TG 20:1_18:1_22:5

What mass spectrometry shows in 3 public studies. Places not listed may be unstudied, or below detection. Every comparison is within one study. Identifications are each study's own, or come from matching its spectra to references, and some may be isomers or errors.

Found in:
A375 cells (Homo sapiens); 1 study
MIA PaCa-2 cells (Homo sapiens); 1 study
liver (Mus musculus); 1 study

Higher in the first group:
liver of chow-fed mice; hepatocyte-specific Fitm2 knockout vs floxed control: 1.9x (n=5)